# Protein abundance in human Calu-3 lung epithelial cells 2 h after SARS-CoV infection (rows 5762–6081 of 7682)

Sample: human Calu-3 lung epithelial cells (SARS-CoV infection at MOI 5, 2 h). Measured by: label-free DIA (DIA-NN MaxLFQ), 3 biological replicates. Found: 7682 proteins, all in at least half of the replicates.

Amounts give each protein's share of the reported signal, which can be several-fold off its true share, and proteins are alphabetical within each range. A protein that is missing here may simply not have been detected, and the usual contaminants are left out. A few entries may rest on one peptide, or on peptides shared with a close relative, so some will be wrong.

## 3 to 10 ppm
ABCB1 (ATP-dependent translocase ABCB1) [P08183]; ABCC4 (ATP-binding cassette sub-family C member 4) [O15439]; ABHD12 (Lysophosphatidylserine lipase ABHD12) [Q8N2K0]; ACE2 (Angiotensin-converting enzyme 2) [Q9BYF1]; ACOT11 (Acyl-coenzyme A thioesterase 11) [Q8WXI4]; ACP3 (Prostatic acid phosphatase) [P15309]; ADA (Adenosine deaminase) [P00813]; ADCK5 (Uncharacterized aarF domain-containing protein kinase 5) [Q3MIX3]; AFAP1 (Actin filament-associated protein 1) [Q8N556]; ANAPC10 (Anaphase-promoting complex subunit 10) [Q9UM13]; ANGEL2 (Protein angel homolog 2) [Q5VTE6]; ANGPTL7 (Angiopoietin-related protein 7) [O43827]; AP3M2 (AP-3 complex subunit mu-2) [P53677]; AP4M1 (AP-4 complex subunit mu-1) [O00189]; APBA3 (Amyloid-beta A4 precursor protein-binding family A member 3) [O96018]; APTX (Aprataxin) [Q7Z2E3]; ARG2 (Arginase-2, mitochondrial) [P78540]; ARID1B (AT-rich interactive domain-containing protein 1B) [Q8NFD5]; ASB8 (Ankyrin repeat and SOCS box protein 8) [Q9H765].
ATF6 (Cyclic AMP-dependent transcription factor ATF-6 alpha) [P18850]; ATF6B (Cyclic AMP-dependent transcription factor ATF-6 beta) [Q99941]; ATP11B (Phospholipid-transporting ATPase IF) [Q9Y2G3]; AUH (Methylglutaconyl-CoA hydratase, mitochondrial) [Q13825]; B3GLCT (Beta-1,3-glucosyltransferase) [Q6Y288]; BAIAP2L2 (BAR/IMD domain-containing adapter protein 2-like 2) [Q6UXY1]; BNIP2 (BCL2/adenovirus E1B 19 kDa protein-interacting protein 2) [Q12982]; BRCA1 (Breast cancer type 1 susceptibility protein) [P38398]; BTN2A1 (Butyrophilin subfamily 2 member A1) [Q7KYR7]; C1orf174 (UPF0688 protein C1orf174) [Q8IYL3]; C2orf69 (Mitochondrial protein C2orf69) [Q8N8R5]; C4orf33 (UPF0462 protein C4orf33) [Q8N1A6]; C7orf25 (UPF0415 protein C7orf25) [Q9BPX7]; CACTIN (Splicing factor Cactin) [Q8WUQ7]; CAMKK2 (Calcium/calmodulin-dependent protein kinase kinase 2) [Q96RR4]; CAV2 (Caveolin-2) [P51636]; CBLB (E3 ubiquitin-protein ligase CBL-B) [Q13191]; CBX8 (Chromobox protein homolog 8) [Q9HC52]; CCDC126 (Coiled-coil domain-containing protein 126) [Q96EE4].
CCDC186 (Coiled-coil domain-containing protein 186) [Q7Z3E2]; CCNL1 (Cyclin-L1) [Q9UK58]; CD320 (CD320 antigen) [Q9NPF0]; CD82 (CD82 antigen) [P27701]; CDC23 (Cell division cycle protein 23 homolog) [Q9UJX2]; CDC42EP2 (Cdc42 effector protein 2) [O14613]; CDK16 (Cyclin-dependent kinase 16) [Q00536]; CDR2L (Cerebellar degeneration-related protein 2-like) [Q86X02]; CDYL (Chromodomain Y-like protein) [Q9Y232]; CENPF (Centromere protein F) [P49454]; CEP55 (Centrosomal protein of 55 kDa) [Q53EZ4]; CEP89 (Centrosomal protein of 89 kDa) [Q96ST8]; CFAP36 (Cilia- and flagella-associated protein 36) [Q96G28]; CHAF1B (Chromatin assembly factor 1 subunit B) [Q13112]; CHCHD1 (Small ribosomal subunit protein mS37) [Q96BP2]; CHCHD5 (Coiled-coil-helix-coiled-coil-helix domain-containing protein 5) [Q9BSY4]; CHPT1 (Cholinephosphotransferase 1) [Q8WUD6]; CHRND (Acetylcholine receptor subunit delta) [B4DKT6]; CHTF18 (Chromosome transmission fidelity protein 18 homolog) [Q8WVB6].
CKS1B (Cyclin-dependent kinases regulatory subunit 1) [P61024]; CLK3 (Dual specificity protein kinase CLK3) [P49761]; COMMD1 (COMM domain-containing protein 1) [Q8N668]; COMMD6 (COMM domain-containing protein 6) [Q7Z4G1]; CRBN (Protein cereblon) [Q96SW2]; CRIPT (Cysteine-rich PDZ-binding protein) [Q9P021]; CROT (Peroxisomal carnitine O-octanoyltransferase) [Q9UKG9]; CRTC1 (CREB-regulated transcription coactivator 1) [Q6UUV9]; CRYBG3 (Very large A-kinase anchor protein) [Q68DQ2]; CSNK1E (Casein kinase I isoform epsilon) [P49674]; CSNK1G3 (Casein kinase I isoform gamma-3) [Q9Y6M4]; CTIF (CBP80/20-dependent translation initiation factor) [O43310]; CTU1 (Cytoplasmic tRNA 2-thiolation protein 1) [Q7Z7A3]; CYP2S1 (Cytochrome P450 2S1) [Q96SQ9]; CYP4F11 (Cytochrome P450 4F11) [Q9HBI6]; DHRSX (Polyprenol dehydrogenase) [Q8N5I4]; DHX32 (Putative pre-mRNA-splicing factor ATP-dependent RNA helicase DHX32) [Q7L7V1]; DMTN (Dematin) [Q08495]; DOCK1 (Dedicator of cytokinesis protein 1) [Q14185].
DUS1L (tRNA-dihydrouridine(16/17) synthase [NAD(P)(+)]-like) [Q6P1R4]; DVL2 (Segment polarity protein dishevelled homolog DVL-2) [O14641]; DXO (Decapping and exoribonuclease protein) [O77932]; ECHDC3 (Enoyl-CoA hydratase domain-containing protein 3, mitochondrial) [Q96DC8]; EHF (ETS homologous factor) [Q9NZC4]; EIF2AK3 (Eukaryotic translation initiation factor 2-alpha kinase 3) [Q9NZJ5]; ELAC1 (Zinc phosphodiesterase ELAC protein 1) [Q9H777]; ELMO2 (Engulfment and cell motility protein 2) [Q96JJ3]; ELMSAN1 (ELM2 and SANT domain-containing protein 1) [A0A1C7CYX1]; ENGASE (Cytosolic endo-beta-N-acetylglucosaminidase) [Q8NFI3]; EPN2 (Epsin-2) [O95208]; ERCC1 (DNA excision repair protein ERCC-1) [P07992]; ETFDH (Electron transfer flavoprotein-ubiquinone oxidoreductase, mitochondrial) [Q16134]; EYA3 (Protein phosphatase EYA3) [Q99504]; F9 (Coagulation factor IX) [P00740]; FAM111A (Serine protease FAM111A) [Q96PZ2]; FBXO28 (F-box only protein 28) [Q9NVF7]; FHIP1B (FHF complex subunit HOOK-interacting protein 1B) [Q8N612]; FHIT (Bis(5'-adenosyl)-triphosphatase) [P49789].
FHOD1 (FH1/FH2 domain-containing protein 1) [Q9Y613]; FIGNL1 (Fidgetin-like protein 1) [Q6PIW4]; FPGT (Fucose-1-phosphate guanylyltransferase) [O14772]; FRMD8 (FERM domain-containing protein 8) [Q9BZ67]; FXYD3 (FXYD domain-containing ion transport regulator 3) [Q14802]; GALNT6 (Polypeptide N-acetylgalactosaminyltransferase 6) [Q8NCL4]; GFAP (Glial fibrillary acidic protein) [A0A1W2PS58]; GPATCH8 (G patch domain-containing protein 8) [Q9UKJ3]; GPNMB (Transmembrane glycoprotein NMB) [Q14956]; GPRASP2 (G-protein coupled receptor-associated sorting protein 2) [Q96D09]; GRAMD4 (GRAM domain-containing protein 4) [Q6IC98]; GTPBP2 (GTP-binding protein 2) [Q9BX10]; GUCY1B1 (Guanylate cyclase soluble subunit beta-1) [Q02153]; GUF1 (Translation factor GUF1, mitochondrial) [Q8N442]; HDAC4 (Histone deacetylase 4) [P56524]; HECTD4 (Probable E3 ubiquitin-protein ligase HECTD4) [Q9Y4D8]; HEPH (Hephaestin) [Q9BQS7]; HFE (Hereditary hemochromatosis protein) [Q30201]; HGFAC (Hepatocyte growth factor activator serine protease) [Q04756].
HLA-DMA (HLA class II histocompatibility antigen, DM alpha chain) [P28067]; HLA-DPB1 (HLA class II histocompatibility antigen, DP beta 1 chain) [P04440]; HOOK2 (Protein Hook homolog 2) [Q96ED9]; HPF1 (Histone PARylation factor 1) [Q9NWY4]; HS3ST1 (Heparan sulfate glucosamine 3-O-sulfotransferase 1) [O14792]; IFI27 (Interferon alpha-inducible protein 27, mitochondrial) [P40305]; IFRD2 (Interferon-related developmental regulator 2) [Q12894]; IKBKE (Inhibitor of nuclear factor kappa-B kinase subunit epsilon) [Q14164]; ILRUN (Protein ILRUN) [Q9H6K1]; ING5 (Inhibitor of growth protein 5) [Q8WYH8]; ITM2C (Integral membrane protein 2C) [Q9NQX7]; ITSN1 (Intersectin-1) [Q15811]; JMJD1C (Probable JmjC domain-containing histone demethylation protein 2C) [Q15652]; KATNA1 (Katanin p60 ATPase-containing subunit A1) [O75449]; KCNK1 (Potassium channel subfamily K member 1) [O00180]; KCNK5 (Potassium channel subfamily K member 5) [O95279]; KDM3A (Lysine-specific demethylase 3A) [Q9Y4C1]; KDM5C (Lysine-specific demethylase 5C) [P41229]; KIF1C (Kinesin-like protein KIF1C) [O43896].
KLF16 (Krueppel-like factor 16) [Q9BXK1]; KLHL7 (Kelch-like protein 7) [Q8IXQ5]; LAMA1 (Laminin subunit alpha-1) [P25391]; LGSN (Lengsin) [Q5TDP6]; LIMK2 (LIM domain kinase 2) [P53671]; LIPH (Lipase member H) [Q8WWY8]; LPCAT2 (Lysophosphatidylcholine acyltransferase 2) [Q7L5N7]; MACO1 (Macoilin) [Q8N5G2]; MAP2K6 (Dual specificity mitogen-activated protein kinase kinase 6) [P52564]; MAP3K20 (Mitogen-activated protein kinase kinase kinase 20) [Q9NYL2]; MAP3K7 (Mitogen-activated protein kinase kinase kinase 7) [O43318]; MAU2 (MAU2 chromatid cohesion factor homolog) [Q9Y6X3]; MBTD1 (MBT domain-containing protein 1) [Q05BQ5]; MCOLN3 (Mucolipin-3) [Q8TDD5]; MED12 (Mediator of RNA polymerase II transcription subunit 12) [Q93074]; MED17 (Mediator of RNA polymerase II transcription subunit 17) [Q9NVC6]; MED8 (Mediator of RNA polymerase II transcription subunit 8) [Q96G25]; MEF2D (Myocyte-specific enhancer factor 2D) [Q14814]; METTL2B (tRNA N(3)-cytidine methyltransferase METTL2B) [Q6P1Q9].
MFGE8 (Lactadherin) [Q08431]; MGME1 (Mitochondrial genome maintenance exonuclease 1) [Q9BQP7]; MGMT (Methylated-DNA--protein-cysteine methyltransferase) [P16455]; MIB1 (E3 ubiquitin-protein ligase MIB1) [Q86YT6]; MID1IP1 (Mid1-interacting protein 1) [Q9NPA3]; MINDY2 (Ubiquitin carboxyl-terminal hydrolase MINDY-2) [Q8NBR6]; NCAPG2 (Condensin-2 complex subunit G2) [Q86XI2]; NCKIPSD (NCK-interacting protein with SH3 domain) [Q9NZQ3]; NCOA3 (Nuclear receptor coactivator 3) [Q9Y6Q9]; NCOA4 (Nuclear receptor coactivator 4) [Q13772]; NCOA6 (Nuclear receptor coactivator 6) [Q14686]; NDC80 (Kinetochore protein NDC80 homolog) [O14777]; NDUFAF1 (Complex I intermediate-associated protein 30, mitochondrial) [Q9Y375]; NEB (Nebulin) [P20929]; NID2 (Nidogen-2) [Q14112]; NISCH (Nischarin) [Q9Y2I1]; NKTR (NK-tumor recognition protein) [P30414]; NMT2 (Glycylpeptide N-tetradecanoyltransferase 2) [O60551]; NPRL3 (GATOR1 complex protein NPRL3) [Q12980].
NSL1 (Kinetochore-associated protein NSL1 homolog) [Q96IY1]; NSMCE1 (Non-structural maintenance of chromosomes element 1 homolog) [Q8WV22]; NSMCE3 (Non-structural maintenance of chromosomes element 3 homolog) [Q96MG7]; NSUN3 (tRNA (cytosine(34)-C(5))-methyltransferase, mitochondrial) [Q9H649]; NUS1 (Dehydrodolichyl diphosphate synthase complex subunit NUS1) [Q96E22]; ONECUT2 (One cut domain family member 2) [O95948]; ORC1 (Origin recognition complex subunit 1) [Q13415]; OSMR (Oncostatin-M-specific receptor subunit beta) [Q99650]; OTULINL (Inactive ubiquitin thioesterase OTULINL) [Q9NUU6]; OXR1 (Oxidation resistance protein 1) [Q8N573]; PANX1 (Pannexin-1) [Q96RD7]; PARP10 (Protein mono-ADP-ribosyltransferase PARP10) [Q53GL7]; PCBP4 (Poly(rC)-binding protein 4) [P57723]; PCSK9 (Proprotein convertase subtilisin/kexin type 9) [Q8NBP7]; PEDS1 (Plasmanylethanolamine desaturase 1) [A5PLL7]; PHKA1 (Phosphorylase b kinase regulatory subunit alpha, skeletal muscle isoform) [P46020]; PHLDB2 (Pleckstrin homology-like domain family B member 2) [Q86SQ0]; PIEZO2 (Piezo-type mechanosensitive ion channel component 2) [Q9H5I5]; PIK3CA (Phosphatidylinositol 4,5-bisphosphate 3-kinase catalytic subunit alpha isoform) [P42336].
PIK3R2 (Phosphatidylinositol 3-kinase regulatory subunit beta) [O00459]; PJA1 (E3 ubiquitin-protein ligase Praja-1) [Q8NG27]; PLEKHA3 (Pleckstrin homology domain-containing family A member 3) [Q9HB20]; PNKD (Probable thioesterase PNKD) [Q8N490]; PNMA1 (Paraneoplastic antigen Ma1) [Q8ND90]; PNPLA8 (Calcium-independent phospholipase A2-gamma) [Q9NP80]; POLA2 (DNA polymerase alpha subunit B) [Q14181]; POLR3D (DNA-directed RNA polymerase III subunit RPC4) [P05423]; POMGNT2 (Protein O-linked-mannose beta-1,4-N-acetylglucosaminyltransferase 2) [Q8NAT1]; PPP1R16A (Protein phosphatase 1 regulatory subunit 16A) [Q96I34]; PRKCG (Protein kinase C gamma type) [P05129]; PRR36 (Proline-rich protein 36) [Q9H6K5]; PSMA8 (Proteasome subunit alpha-type 8) [Q8TAA3]; PWWP2A (PWWP domain-containing protein 2A) [Q96N64]; RAF1 (RAF proto-oncogene serine/threonine-protein kinase) [P04049]; RAPGEF6 (Rap guanine nucleotide exchange factor 6) [Q8TEU7]; RASSF7 (Ras association domain-containing protein 7) [Q02833]; RBM19 (Probable RNA-binding protein 19) [Q9Y4C8]; RBSN (Rabenosyn-5) [Q9H1K0].
RECQL5 (ATP-dependent DNA helicase Q5) [O94762]; RGS10 (Regulator of G-protein signaling 10) [O43665]; RHBDD3 (Rhomboid domain-containing protein 3) [Q9Y3P4]; RIC8B (Chaperone Ric-8B) [Q9NVN3]; RNASEH2B (Ribonuclease H2 subunit B) [Q5TBB1]; RNASEL (2-5A-dependent ribonuclease) [Q05823]; RND3 (Rho-related GTP-binding protein RhoE) [P61587]; RUFY2 (RUN and FYVE domain-containing protein 2) [Q8WXA3]; RWDD4 (RWD domain-containing protein 4) [Q6NW29]; SBF2 (Myotubularin-related protein 13) [Q86WG5]; SCAF11 (Protein SCAF11) [Q99590]; SECISBP2L (Selenocysteine insertion sequence-binding protein 2-like) [Q93073]; SLC11A2 (Natural resistance-associated macrophage protein 2) [P49281]; SLC20A1 (Sodium-dependent phosphate transporter 1) [Q8WUM9]; SLC25A19 (Mitochondrial thiamine pyrophosphate carrier) [Q9HC21]; SLC25A36 (Solute carrier family 25 member 36) [Q96CQ1]; SLC26A2 (Sulfate transporter) [P50443]; SLC35A1 (CMP-sialic acid transporter) [P78382]; SLC35E1 (Solute carrier family 35 member E1) [Q96K37].
SLC5A3 (Sodium/myo-inositol cotransporter) [P53794]; SLC7A6OS (Probable RNA polymerase II nuclear localization protein SLC7A6OS) [Q96CW6]; SLC9A6 (Sodium/hydrogen exchanger 6) [Q92581]; SMC6 (Structural maintenance of chromosomes protein 6) [Q96SB8]; SMDT1 (Essential MCU regulator, mitochondrial) [Q9H4I9]; SMG7 (Nonsense-mediated mRNA decay factor SMG7) [Q92540]; SMPD2 (Sphingomyelin phosphodiesterase 2) [O60906]; SNX14 (Sorting nexin-14) [Q9Y5W7]; SORT1 (Sortilin) [Q99523]; SPATA20 (Spermatogenesis-associated protein 20) [Q8TB22]; SPIRE1 (Protein spire homolog 1) [Q08AE8]; SPOUT1 (28S rRNA (uridine-N(3))-methyltransferase) [Q5T280]; SRBD1 (S1 RNA-binding domain-containing protein 1) [Q8N5C6]; SRGAP1 (SLIT-ROBO Rho GTPase-activating protein 1) [Q7Z6B7]; SRGAP2 (SLIT-ROBO Rho GTPase-activating protein 2) [O75044]; SRXN1 (Sulfiredoxin-1) [Q9BYN0]; SS18 (Protein SSXT) [Q15532]; ST7 (Suppressor of tumorigenicity 7 protein) [Q9NRC1]; STEAP2 (Metalloreductase STEAP2) [Q8NFT2].
STEEP1 (STING ER exit protein) [Q9H5V9]; STK11IP (Serine/threonine-protein kinase 11-interacting protein) [Q8N1F8]; STK17A (Serine/threonine-protein kinase 17A) [Q9UEE5]; STX16 (Syntaxin-16) [O14662]; STX18 (Syntaxin-18) [Q9P2W9]; SULF2 (Extracellular sulfatase Sulf-2) [Q8IWU5]; SYK (Tyrosine-protein kinase SYK) [P43405]; SYTL4 (Synaptotagmin-like protein 4) [Q96C24]; SZRD1 (SUZ RNA-binding domain-containing) [Q7Z422]; TACC2 (Transforming acidic coiled-coil-containing protein 2) [O95359]; TADA3 (Transcriptional adapter 3) [O75528]; TAF9 (Transcription initiation factor TFIID subunit 9) [Q16594]; TAPT1 (Transmembrane anterior posterior transformation protein 1 homolog) [Q6NXT6]; TARBP1 (tRNA (guanosine(18)-2'-O)-methyltransferase TARBP1) [Q13395]; TARBP2 (RISC-loading complex subunit TARBP2) [Q15633]; TBC1D13 (TBC1 domain family member 13) [Q9NVG8]; TBC1D2 (TBC1 domain family member 2A) [Q9BYX2]; TBC1D20 (TBC1 domain family member 20) [Q96BZ9]; TBCK (TBC domain-containing protein kinase-like protein) [Q8TEA7].
TBPL1 (TATA box-binding protein-like 1) [P62380]; TCF12 (Transcription factor 12) [Q99081]; TENT4B (Terminal nucleotidyltransferase 4B) [Q8NDF8]; TLCD4 (TLC domain-containing protein 4) [Q96MV1]; TM7SF3 (Transmembrane 7 superfamily member 3) [Q9NS93]; TMBIM6 (Bax inhibitor 1) [P55061]; TMCC1 (Transmembrane and coiled-coil domains protein 1) [O94876]; TMEM131 (Transmembrane protein 131) [Q92545]; TMEM164 (Transmembrane protein 164) [Q5U3C3]; TMEM184A (Transmembrane protein 184A) [Q6ZMB5]; TMEM231 (Transmembrane protein 231) [Q9H6L2]; TMPRSS4 (Transmembrane protease serine 4) [Q9NRS4]; TMT1A (Thiol S-methyltransferase TMT1A) [Q9H8H3]; TPRG1L (Tumor protein p63-regulated gene 1-like protein) [Q5T0D9]; TRIM65 (E3 ubiquitin-protein ligase TRIM65) [Q6PJ69]; TRPM4 (Transient receptor potential cation channel subfamily M member 4) [Q8TD43]; TRUB2 (Pseudouridylate synthase TRUB2, mitochondrial) [O95900]; TSEN54 (tRNA-splicing endonuclease subunit Sen54) [Q7Z6J9]; TTC6 (Tetratricopeptide repeat protein 6) [G3V3A5].
TTN (Titin) [Q8WZ42]; TUSC2 (Tumor suppressor candidate 2) [O75896]; TUT1 (Speckle targeted PIP5K1A-regulated poly(A) polymerase) [Q9H6E5]; TYMS (Thymidylate synthase) [P04818]; TYW5 (tRNA wybutosine-synthesizing protein 5) [A2RUC4]; UAP1L1 (UDP-N-acetylhexosamine pyrophosphorylase-like protein 1) [Q3KQV9]; UBE2G1 (Ubiquitin-conjugating enzyme E2 G1) [P62253]; UMAD1 (UBAP1-MVB12-associated (UMA)-domain containing protein 1) [C9J7I0]; UPRT (Uracil phosphoribosyltransferase homolog) [Q96BW1]; URGCP (Up-regulator of cell proliferation) [Q8TCY9]; UTP11 (Probable U3 small nucleolar RNA-associated protein 11) [Q9Y3A2]; VAMP3 (Vesicle-associated membrane protein 3) [Q15836]; VPS35L (VPS35 endosomal protein-sorting factor-like) [Q7Z3J2]; VPS41 (Vacuolar protein sorting-associated protein 41 homolog) [P49754]; VTCN1 (V-set domain-containing T-cell activation inhibitor 1) [Q7Z7D3]; WASF3 (Actin-binding protein WASF3) [Q9UPY6]; WDR24 (GATOR2 complex protein WDR24) [Q96S15]; WNK2 (Serine/threonine-protein kinase WNK2) [Q9Y3S1]; WRAP53 (Telomerase Cajal body protein 1) [Q9BUR4].
WWOX (WW domain-containing oxidoreductase) [Q9NZC7]; XPC (DNA repair protein complementing XP-C cells) [Q01831]; YEATS2 (YEATS domain-containing protein 2) [Q9ULM3]; ZBTB7B (Zinc finger and BTB domain-containing protein 7B) [O15156]; ZC3H13 (Zinc finger CCCH domain-containing protein 13) [Q5T200]; ZCCHC17 (Zinc finger CCHC domain-containing protein 17) [Q9NP64]; ZCCHC2 (Zinc finger CCHC domain-containing protein 2) [Q9C0B9]; ZCCHC9 (Zinc finger CCHC domain-containing protein 9) [Q8N567]; ZDHHC17 (Palmitoyltransferase ZDHHC17) [Q8IUH5]; ZFAND2B (AN1-type zinc finger protein 2B) [Q8WV99]; ZFP36L2 (mRNA decay activator protein ZFP36L2) [P47974]; ZNF143 (Zinc finger protein 143) [P52747]; ZNF281 (Zinc finger protein 281) [Q9Y2X9]; ZNF292 (Zinc finger protein 292) [O60281]; ZNF532 (Zinc finger protein 532) [Q9HCE3]; ZSWIM8 (Zinc finger SWIM domain-containing protein 8) [A7E2V4].